Plasma lipids in human septic shock with gram-negative bloodstream infection versus other intensive care patients (C8 reversed phase)

Lipids were profiled in plasma from intensive care patients in septic shock with Escherichia coli, Klebsiella or Pseudomonas bloodstream infection. The comparison group was intensive care patients admitted for other reasons. Lysophospholipids are single-chain phospholipids that circulate mostly bound to albumin and are released by phospholipase activity.

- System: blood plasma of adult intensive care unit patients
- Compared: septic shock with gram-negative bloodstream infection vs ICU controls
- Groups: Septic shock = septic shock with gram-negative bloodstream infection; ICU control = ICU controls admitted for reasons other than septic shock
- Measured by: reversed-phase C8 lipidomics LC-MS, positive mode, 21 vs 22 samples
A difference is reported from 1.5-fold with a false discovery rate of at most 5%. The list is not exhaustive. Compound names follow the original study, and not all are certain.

Of 221 compounds tested, 2 were higher and 15 lower in “Septic shock” than in “ICU control”.

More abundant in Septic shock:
name	factor	consistent_replicates	q
MG 18:0	2.5-fold	19/21	5e-06
PC 32:1	1.8-fold	18/21	0.02

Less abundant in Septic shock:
metabolite	factor	consistent_replicates	q
LPE 22:0	5.2-fold	21/21	8e-06
LPC 18:0	4.1-fold	21/21	5e-06
LPC 18:3	3.9-fold	20/21	5e-05
LPC 16:0	3.4-fold	20/21	7e-05
LPC 14:0	2.9-fold	17/21	0.006
LPC 18:2	2.9-fold	19/21	0.0003
LPE 18:2	2.7-fold	20/21	0.002
LPC 18:1	2.7-fold	20/21	0.0002
LPC 20:4	2.3-fold	17/21	0.02
LPC 16:1	2.2-fold	17/21	0.006
LPE 16:0	2.2-fold	19/21	0.002
LPE 18:0	2.1-fold	20/21	0.0002
LPC 22:6	2.1-fold	18/21	0.04
LPE 18:1	2-fold	20/21	0.01
LPE 20:4	1.8-fold	21/21	0.003

Almost all of the changes are lower lysophosphatidylcholines and lysophosphatidylethanolamines in septic shock. Low plasma lysophosphatidylcholine is a recognised feature of sepsis that has been linked to poor outcome. It may reflect lower albumin, reduced synthesis or increased breakdown.